# Serum proteome of healthy young domestic cats (Felis catus) (rows 1–393 of 1572)

Blood was taken from healthy 3-month-old domestic cats that served as mock-inoculated controls in a feline calicivirus challenge study. They received cell culture medium by the ocular, intranasal and oral routes instead of virus. Blood was left to clot overnight in the cold and spun to obtain serum, which was digested with trypsin without removing abundant proteins. Feline calicivirus is a common respiratory and oral pathogen of cats whose virulent strains can cause pneumonia and systemic disease.

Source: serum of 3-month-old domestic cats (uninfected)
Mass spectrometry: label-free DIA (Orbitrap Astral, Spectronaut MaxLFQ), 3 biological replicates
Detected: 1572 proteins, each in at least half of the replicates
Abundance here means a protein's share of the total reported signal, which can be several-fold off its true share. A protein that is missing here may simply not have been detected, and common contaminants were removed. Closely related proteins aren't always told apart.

Apolipoprotein A-I (APOA1): 12%; Histidine-rich glycoprotein (HRG): 7.9%; Peptidase S1 domain-containing protein (LOC101085453): 6.9%; Albumin (ALB): 5.1%; Apolipoprotein C-I (APOC1): 3.5%; Apolipoprotein C-III (APOC3): 3.5%; Inter-alpha-trypsin inhibitor heavy chain 4 (ITIH4): 2.8%; Clusterin (CLU): 1.9%; Alpha-1-B glycoprotein (A1BG): 1.8%; IgG constant region (A0A291NHD9): 1.8%; Apolipoprotein A-IV (APOA4): 1.3%; Haptoglobin (HP): 1.2%; Kininogen 1 (KNG1): 1.1%; Vitamin D-binding protein (GC): 1.1%; Pregnancy zone protein (LOC101080976): 1.1%; Lipocalin/cytosolic fatty-acid binding domain-containing protein (LOC109496317): 1%; Ig-like domain-containing protein (A0A337S7U4): 0.99%; Apolipoprotein B (APOB): 0.98%; Uncharacterized protein (LOC101094346): 0.97%; Globin domain-containing protein (LOC101098159): 0.84%; Anaphylatoxin-like domain-containing protein (A0A5F5XM97): 0.84%; Apolipoprotein C-II (APOC2): 0.84%; Alpha-2-macroglobulin (A2M): 0.82%; Apolipoprotein E (CLPTM1): 0.76%; Paraoxonase (PON1): 0.74%; Inter-alpha-trypsin inhibitor heavy chain 2 (ITIH2): 0.69%; Gelsolin (GSN): 0.64%; Inter-alpha-trypsin inhibitor heavy chain H1 (ITIH1): 0.63%; Lipocalin/cytosolic fatty-acid binding domain-containing protein (LOC100144393): 0.6%; Fibronectin (FN1): 0.57%.
Inter-alpha-trypsin inhibitor heavy chain H3 (ITIH3): 0.57%; Lipopolysaccharide-binding protein (LBP): 0.55%; Angiotensinogen (AGT): 0.55%; Complement component 4 binding protein alpha (C4BPA): 0.54%; Plasminogen (PLG): 0.52%; Complement C3 (A0A5F5Y2A2): 0.52%; Serpin family D member 1 (SERPIND1): 0.51%; Afamin (AFM): 0.48%; Hemoglobin subunit alpha (GLNC1): 0.47%; Sushi domain-containing protein (A0A337S3R0): 0.42%; Prothrombin (F2): 0.42%; Albumin (ALB): 0.4%; Coagulation factor XI (F11): 0.4%; Vitronectin (VTN): 0.4%; Transferrin (TF): 0.38%; Ig-like domain-containing protein (A0A2I2UTJ7): 0.38%; Hemoglobin subunit beta-A/B (HBB): 0.34%; Complement C5 (C5): 0.34%; C-X-C motif chemokine (PPBP): 0.34%; Alpha-2-HS-glycoprotein (AHSG): 0.34%; Glutathione peroxidase (GPX3): 0.33%; Apolipoprotein M (APOM): 0.31%; C-X-C motif chemokine (LOC101094096): 0.31%; Anaphylatoxin-like domain-containing protein (A0A5F5XKA4): 0.31%; Serpin family F member 2 (SERPINF2): 0.31%; Complement factor B (CFB): 0.31%; Carboxypeptidase N subunit 2 (CPN2): 0.3%; Histone H2A (H2AC14): 0.29%; Apolipoprotein D (APOD): 0.29%; Beta-2-glycoprotein 1 (APOH): 0.29%.
Ig-like domain-containing protein (A0A337SA21): 0.28%; Actin, cytoplasmic 1 (ACTB): 0.28%; Complement component C9 (C9): 0.27%; Serpin family F member 1 (SERPINF1): 0.27%; Thrombospondin 1 (THBS1): 0.27%; Complement C7 (C7): 0.26%; Serpin family A member 1 (SERPINA1): 0.25%; Pentraxin family member (CRP): 0.24%; Ig-like domain-containing protein (A0A5F5XZ27): 0.24%; Sushi domain-containing protein (M3X5X6): 0.24%; Complement C1s (C1S): 0.22%; Phospholipid transfer protein (PLTP): 0.22%; Sex hormone-binding globulin (SHBG): 0.21%; Coagulation factor V (F5): 0.21%; Fibrinogen alpha chain (FGA): 0.21%; Complement component C6 (C6): 0.21%; Complement factor H related 5 (CFHR5): 0.2%; Sushi domain-containing protein (A0A2I2V2Y7): 0.2%; Vitamin K-dependent protein S (PROS1): 0.19%; Complement factor I (CFI): 0.19%; Solute carrier family 12 member 4 (SLC12A4): 0.19%; Extracellular matrix protein 1 (ECM1): 0.18%; Complement C8 gamma chain (C8G): 0.18%; ferroxidase (CP): 0.18%; Leucine rich alpha-2-glycoprotein 1 (LRG1): 0.17%; Zinc finger with KRAB and SCAN domains 1 (ZKSCAN1): 0.16%; Monocyte differentiation antigen CD14 (CD14): 0.15%; Glyceraldehyde-3-phosphate dehydrogenase (GAPDH): 0.15%; complement subcomponent C1r (C1R): 0.15%; Interleukin 1 receptor accessory protein (IL1RAP): 0.15%.
Histone H2B (H2BC17): 0.15%; Integrin subunit alpha 2 (ITGA2): 0.15%; Kinesin-like protein (KIF12): 0.15%; Complement component C8 beta chain (C8B): 0.14%; Ig lambda variable (A0A291NH91): 0.14%; von Willebrand factor (VWF): 0.14%; Periostin (POSTN): 0.13%; Complement C8 alpha chain (C8A): 0.13%; Fibulin-1 (FBLN1): 0.13%; Procollagen C-endopeptidase enhancer (PCOLCE): 0.12%; Sulfhydryl oxidase (QSOX1): 0.12%; Insulin like growth factor binding protein acid labile subunit (IGFALS): 0.11%; Peptidoglycan recognition protein 2 (PGLYRP2): 0.11%; IgG constant region (A0A291NHE9): 0.11%; IgH variable region (A0A291NGY3): 0.11%; Fibrinogen beta chain (FGB): 0.11%; Phosphatidylinositol-glycan-specific phospholipase D (GPLD1): 0.11%; Coagulation factor XII (F12): 0.11%; CUB domain-containing protein (A0A5F5Y006): 0.11%; Coagulation factor X (F10): 0.1%; Ig kappa chain (A0A291NH16): 0.1%; IF rod domain-containing protein (LOC101097497): 0.1%; Calpain-2 catalytic subunit (CAPN2): 0.1%; Transthyretin (TTR): 0.099%; Deoxyribonuclease (DNASE1): 0.099%; Complement C1q subcomponent subunit A (C1QA): 0.098%; Globin A1 (LOC101098159): 0.097%; ER lipid raft associated 1 (ERLIN1): 0.096%; Serpin family G member 1 (SERPING1): 0.092%; Metalloproteinase inhibitor 1 (TIMP1): 0.091%.
Sushi domain-containing protein (A0A5F5Y223): 0.09%; HGF activator (HGFAC): 0.09%; Carboxylic ester hydrolase (CES2): 0.089%; Talin 1 (TLN1): 0.089%; H1.2 linker histone, cluster member (H1-2): 0.085%; Ig-like domain-containing protein (A0A337SA19): 0.085%; Vitamin K-dependent protein C (PROC): 0.085%; Ribosomal RNA-processing protein 42 (EXOSC7): 0.084%; Muellerian-inhibiting factor (AMH): 0.083%; Joining chain of multimeric IgA and IgM (JCHAIN): 0.081%; Anthrax toxin receptor (ANTXR2): 0.08%; BPI fold-containing family A member 1 (BPIFA1): 0.08%; Sushi domain-containing protein (A0A5F5XZ87): 0.08%; Fetuin B (FETUB): 0.079%; Complement C2 (C2): 0.079%; ADP-ribosylation factor 3 (ARF3): 0.078%; Coagulation factor XIII A chain (F13A1): 0.078%; small monomeric GTPase (RAP1A): 0.078%; Kallikrein B1 (KLKB1): 0.076%; Lumican (LUM): 0.075%; CD5 antigen-like (cd5l): 0.075%; Tubulin alpha chain (TUBA1A): 0.075%; Antithrombin-III (SERPINC1): 0.075%; Metalloproteinase inhibitor 3 (TIMP3): 0.075%; Serpin family A member 3 (SERPINA3): 0.074%; Hexose-6-phosphate dehydrogenase/glucose 1-dehydrogenase (H6PD): 0.072%; Adiponectin A (ADIA): 0.071%; IgG constant region (A0A291NHG6): 0.069%; Hyaluronan binding protein 2 (HABP2): 0.069%; Amine oxidase (M3WIA6): 0.068%.
Ig-like domain-containing protein (A0A2I2UN09): 0.068%; Lymphocyte cytosolic protein 1 (LCP1): 0.067%; Adenine phosphoribosyltransferase (APRT): 0.067%; Fibrinogen gamma chain (FGG): 0.067%; Amine oxidase (AOC3): 0.064%; Complement factor properdin (CFP): 0.062%; Carboxypeptidase B2 (CPB2): 0.061%; Complement C1q C chain (C1QC): 0.059%; Ig lambda variable (A0A291NH71): 0.059%; Alpha-fetoprotein (AFP): 0.057%; Serum amyloid A protein (SAA): 0.056%; Glycoprotein Ib platelet subunit alpha (GP1BA): 0.054%; Ig lambda variable (A0A291NHB2): 0.053%; Cadherin-1 (CDH1): 0.053%; Ig lambda variable (A0A291NH89): 0.05%; Insulin-like growth factor-binding protein 3 (IGFBP3): 0.05%; Calpain-1 catalytic subunit (CAPN1): 0.047%; Osteomodulin (OMD): 0.045%; Tsukushi, small leucine rich proteoglycan (TSKU): 0.045%; Albumin domain-containing protein (LOC101095098): 0.044%; Cadherin domain-containing protein (CDH5): 0.042%; Peptidase S1 domain-containing protein (M3VU82): 0.042%; H1.5 linker histone, cluster member (H1-5): 0.041%; Microfibril associated protein 4 (MFAP4): 0.04%; IgG lambda chain constant region (A0A291NH81): 0.039%; Transcobalamin-2 (TCN2): 0.039%; Thrombospondin 3 (THBS3): 0.038%; Matrix Gla protein (MGP): 0.038%; Collagen type VI alpha 3 chain (COL6A3): 0.038%; Cullin-associated NEDD8-dissociated protein 1 (CAND1): 0.038%.
Serpin B10 (SERPINB10): 0.037%; Transforming growth factor-beta-induced protein ig-h3 (TGFBI): 0.037%; Alpha-synuclein (SNCA): 0.036%; Histone H2A/H2B/H3 domain-containing protein (A0A337S574): 0.036%; Actin, aortic smooth muscle (ACTA2): 0.036%; Intercellular adhesion molecule 1 (ICAM1): 0.035%; Insulin-like growth factor-binding protein 2 (IGFBP2): 0.034%; EGF containing fibulin extracellular matrix protein 1 (EFEMP1): 0.034%; Vascular cell adhesion molecule 1 (VCAM1): 0.034%; Vinculin (VCL): 0.034%; Sushi domain-containing protein (LOC101085428): 0.033%; Collectin-11 (COLEC11): 0.033%; Complement component 4 binding protein beta (C4BPB): 0.033%; Beta-1,4-galactosyltransferase (B4GALT1): 0.033%; Ig-like domain-containing protein (A0A2I2U1K0): 0.033%; Protein kinase C-binding protein NELL2 (NELL2): 0.033%; IgA constant region (A0A291NGR2): 0.032%; Biotinidase (BTD): 0.031%; Galectin (LGALS1): 0.031%; Heat shock protein HSP 90-beta (HSP90AB1): 0.03%; Alpha-amylase (AMY2B): 0.03%; 78 kDa glucose-regulated protein (HSPA5): 0.029%; Peptidase M20 domain containing 1 (PM20D1): 0.029%; MBL associated serine protease 2 (MASP2): 0.029%; Coagulation factor IX (F9): 0.029%; Ig lambda variable (A0A291NHB1): 0.029%; Platelet-activating factor acetylhydrolase (PLA2G7): 0.029%; Mannose binding lectin 1 (MBL1): 0.029%; Tubulin beta chain (TUBB4B): 0.028%; Peroxiredoxin-2 (PRDX2): 0.028%.
Reelin (RELN): 0.027%; Pyruvate kinase (PKM): 0.027%; Ig lambda variable (A0A291NHA8): 0.027%; Vanin 1 (VNN1): 0.027%; Synaptotagmin binding cytoplasmic RNA interacting protein (SYNCRIP): 0.027%; Glyceraldehyde-3-phosphate dehydrogenase (GAPDH): 0.027%; Coagulation factor XIII B chain (F13B): 0.027%; Immunoglobulin superfamily containing leucine rich repeat (ISLR): 0.026%; Heat shock protein HSP 90-alpha (HSP90AA1): 0.026%; Corticosteroid-binding globulin (SERPINA6): 0.026%; Ig-like domain-containing protein (A0A337S1X7): 0.025%; Potassium channel tetramerization domain containing 12 (KCTD12): 0.025%; Ras-related protein Rab-1A (RAB1A): 0.025%; Elongation factor 1-alpha (EEF1A2): 0.025%; ANTXR cell adhesion molecule 1 (ANTXR1): 0.025%; Coagulation factor VII (F7): 0.025%; Calpain small subunit 1 (CAPNS1): 0.025%; phosphopyruvate hydratase (ENO1): 0.025%; Ig lambda variable (A0A291NH97): 0.024%; Keratin, type I cytoskeletal 19 (KRT19): 0.024%; Endoplasmin (HSP90B1): 0.024%; Restriction factor for feline retrovirus X (T2HUV9): 0.023%; Argininosuccinate lyase (ASL): 0.023%; Profilin (PFN1): 0.023%; Proteoglycan 3, pro eosinophil major basic protein 2 (PRG3): 0.022%; Ig lambda variable (A0A291NH80): 0.022%; Leukocyte cell derived chemotaxin 2 (LECT2): 0.022%; Serpin family A member 4 (SERPINA4): 0.022%; Ig-like domain-containing protein (A0A5F5XD38): 0.022%; Beta-2-microglobulin (B2M): 0.021%.
Elongation factor 1-alpha 1 (EEF1A1): 0.021%; Collectin subfamily member 10 (COLEC10): 0.021%; Ig kappa chain (A0A291NH30): 0.021%; Plexin domain containing 2 (PLXDC2): 0.021%; Macrophage stimulating 1 (MST1): 0.021%; Tubulin alpha chain (TUBA4A): 0.021%; Transferrin receptor protein 1 (A0A0A0RDA4): 0.02%; Ig-like domain-containing protein (M3XG22): 0.02%; Protein 4.1 (EPB41): 0.02%; Cartilage oligomeric matrix protein (COMP): 0.02%; Metalloproteinase inhibitor 2 (TIMP2): 0.02%; Out at first protein homolog (OAF): 0.02%; Cathelicidin (CAMP): 0.02%; Ig lambda variable (A0A291NH73): 0.02%; Secreted phosphoprotein 24 (SPP2): 0.02%; Small COPII coat GTPase SAR1B (SAR1B): 0.02%; Adiponectin D (ADID): 0.019%; Ig-like domain-containing protein (A0A5F5Y4V7): 0.019%; Ribonuclease 4 (RNASE4): 0.019%; Attractin (ATRN): 0.019%; YKT6 v-SNARE homolog (YKT6): 0.019%; ISG15 ubiquitin like modifier (ISG15): 0.019%; GTP-binding nuclear protein Ran (RAN): 0.019%; Uncharacterized protein (A0A5F5XTK6): 0.019%; EH domain containing 2 (EHD2): 0.019%; Advillin (AVIL): 0.019%; Cell division control protein 42 homolog (CDC42): 0.019%; Ig lambda variable (A0A291NH67): 0.019%; Glycoprotein V platelet (GP5): 0.018%; CD44 antigen (CD44): 0.018%.
Neural cell adhesion molecule 1 (NCAM1): 0.018%; Rac family small GTPase 3 (RAC3): 0.018%; C-type lectin domain containing 11A (CLEC11A): 0.018%; Collagen type XII alpha 1 chain (COL12A1): 0.018%; Collagen type I alpha 1 chain (COL1A1): 0.018%; Biliverdin reductase B (BLVRB): 0.018%; Exportin-2 (CSE1L): 0.018%; Ectonucleotide pyrophosphatase/phosphodiesterase 2 (ENPP2): 0.017%; Immunoglobulin V-set domain-containing protein (M3XE23): 0.017%; Integrin beta (ITGB1): 0.017%; Rho GTPase activating protein 1 (ARHGAP1): 0.017%; Retinoic acid receptor responder protein 2 (RARRES2): 0.017%; Transgelin (TAGLN2): 0.016%; MBL associated serine protease 1 (MASP1): 0.016%; Retinol-binding protein (RBP4): 0.016%; Poly(rC) binding protein 1 (PCBP1): 0.016%; Proline rich coiled-coil 1 (PRRC1): 0.016%; Ig-like domain-containing protein (A0A337S804): 0.016%; Ig lambda variable (A0A291NHB0): 0.016%; Spectrin beta chain (SPTB): 0.016%; BPI fold containing family B member 4 (BPIFB4): 0.016%; Serum amyloid A protein (SAA1): 0.015%; Creatine kinase B-type (CKB): 0.015%; Fructose-bisphosphate aldolase (ALDOA): 0.015%; Peptidyl-prolyl cis-trans isomerase (PPIA): 0.015%; ATP synthase subunit beta (ATP5F1B): 0.015%; FERM domain containing kindlin 3 (FERMT3): 0.015%; Thrombospondin 4 (THBS4): 0.015%; Nucleolin (NCL): 0.014%; Alpha-1,4 glucan phosphorylase (PYGB): 0.014%.
Integrin subunit alpha 2b (ITGA2B): 0.014%; Collagen type VI alpha 1 chain (COL6A1): 0.014%; small monomeric GTPase (RAB5B): 0.014%; Gastrokine 1 (GKN1): 0.014%; BPI fold containing family B member 3 (BPIFB3): 0.014%; Protein phosphatase 2 scaffold subunit Aalpha (PPP2R1A): 0.014%; glutathione transferase (GSTP1): 0.014%; Complement factor D (CFD): 0.014%; SMB domain-containing protein (M3XG70): 0.013%; Heparanase (HPSE): 0.013%; Peroxiredoxin-6 (PRDX6): 0.013%; Polymeric immunoglobulin receptor (PIGR): 0.013%; Tubulin beta chain (TUBB1): 0.013%; Heat shock cognate 71 kDa protein (HSPA8): 0.013%; Alpha-1,6-mannosyl-glycoprotein 2-beta-N-acetylglucosaminyltransferase (MGAT2): 0.013%; 14-3-3 protein zeta/delta (YWHAZ): 0.013%; Cadherin 13 (CDH13): 0.013%; Secreted phosphoprotein 1 (SPP1): 0.013%; SPARC: 0.012%; Dipeptidyl peptidase 1 (CTSC): 0.012%; Malic enzyme (ME1): 0.012%; Env protein (env): 0.012%; Cartilage intermediate layer protein 2 (CILP2): 0.012%; Glutathione peroxidase (GPX1): 0.012%; Protocadherin 12 (PCDH12): 0.012%; Cystatin E/M (CST6): 0.012%; Lipoprotein lipase (LPL): 0.012%; Insulin like growth factor binding protein 6 (IGFBP6): 0.012%; Collagen type XVIII alpha 1 chain (COL18A1): 0.012%; Serpin family I member 1 (SERPINI1): 0.012%.
Insulin like growth factor binding protein 7 (IGFBP7): 0.012%; RAB11B, member RAS onco family (RAB11B): 0.012%; Peptidylglycine alpha-amidating monooxygenase (PAM): 0.012%; Small ribosomal subunit protein uS5 (RPS2): 0.011%; Sulfotransferase (LOC101088902): 0.011%; Ubiquitin-like modifier-activating enzyme 5 (UBA5): 0.011%; Proliferation-associated 2G4 (PA2G4): 0.011%; Prenylcysteine oxidase 1 (PCYOX1): 0.011%; Acidic leucine-rich nuclear phosphoprotein 32 family member (ANP32B): 0.011%; Phosphoglycerate kinase (PGK1): 0.011%; Ig-like domain-containing protein (A0A5F5XVX5): 0.011%; Myosin-9 (MYH9): 0.01%; Exostosin like glycosyltransferase 2 (EXTL2): 0.01%; IgH variable region (A0A291NGT5): 0.01%; Fibrinogen like 1 (FGL1): 0.01%; small monomeric GTPase (RAP1B): 0.01%; Filamin A (FLNA): 0.01%; Napsin A aspartic peptidase (NAPSA): 0.01%; Alpha-1,4 glucan phosphorylase (PYGL): 0.01%; RAS guanyl releasing protein 2 (RASGRP2): 0.01%; Ig lambda variable (A0A291NHA0): 0.01%; Golgi associated kinase 1A (GASK1A): 0.01%; H1.10 linker histone (H1-10): 0.01%; Pleckstrin (PLEK): 0.01%; G protein subunit beta 2 (GNB2): 0.0099%; Actin-related protein 2/3 complex subunit 4 (ARPC4): 0.0099%; Moesin (MSN): 0.0099%; Cystatin C (CST3): 0.0099%; Amyloid-beta A4 protein (APP): 0.0097%; Secretoglobin family 3A member 2 (SCGB3A2): 0.0096%.
Peptidase inhibitor 16 (PI16): 0.0096%; FUS RNA binding protein (FUS): 0.0095%; Renin receptor (ATP6AP2): 0.0095%; Ig-like domain-containing protein (A0A2I2UR81): 0.0095%; 40S ribosomal protein S25 (RPS25): 0.0094%; Ubiquitin-like-conjugating enzyme ATG3 (ATG3): 0.0094%; C1q and TNF related 3 (C1QTNF3): 0.0093%; Cofilin-1 (CFL1): 0.0092%; Poly(rC) binding protein 2 (PCBP2): 0.0091%; Cadherin 11 (CDH11): 0.0091%; Ras-related protein Rab-10 (RAB10): 0.0091%; Integrin-linked protein kinase (ILK): 0.009%; Ig-like domain-containing protein (A0A2I2UI16): 0.009%; Tubulin beta chain (TUBB): 0.0089%; Restriction factor for feline retrovirus X (T2HUL6): 0.0089%; Insulin-like growth factor-binding protein 1 (IGFBP1): 0.0089%; Anion exchange protein (SLC4A1): 0.0089%; Growth/differentiation factor 8 (MSTN): 0.0089%; ADP-ribosylation factor-like protein 1 (ARL1): 0.0088%; glycogenin glucosyltransferase (GYG1): 0.0087%; Angiopoietin like 3 (ANGPTL3): 0.0087%; Insulin like growth factor 2 receptor (IGF2R): 0.0086%; Glutathione hydrolase (GGT5): 0.0085%; Vesicle amine transport 1 (VAT1): 0.0085%; Inhibin subunit beta C (INHBC): 0.0085%; Ubiquitin protein ligase E3 component n-recognin 4 (UBR4): 0.0085%; Multimerin 2 (MMRN2): 0.0085%; Adhesion G protein-coupled receptor F5 (ADGRF5): 0.0085%; Ras-related protein Rab-2A (RAB2A): 0.0084%; Collagen type XIV alpha 1 chain (COL14A1): 0.0082%.
Parvin beta (PARVB): 0.0082%; Multimerin 1 (MMRN1): 0.0081%; Noggin (NOG): 0.0081%.

Lipoproteins dominate the upper ranks: apolipoprotein A-I leads, and apolipoproteins C-I, C-III, A-IV, B and C-II follow alongside histidine-rich glycoprotein, albumin, inter-alpha-trypsin inhibitor heavy chains, clusterin and immunoglobulin. Complement, coagulation and protease-inhibitor proteins also appear (C3, prothrombin, factor XI, plasminogen, alpha-2-macroglobulin), with small amounts of haemoglobin chains. Values are each protein's share of the summed signal, not absolute concentrations. Cat protein annotation is incomplete, so many rows carry LOC or uncharacterized names, and some gene symbols do not match their descriptions; for example, the entry described as apolipoprotein E is listed under CLPTM1.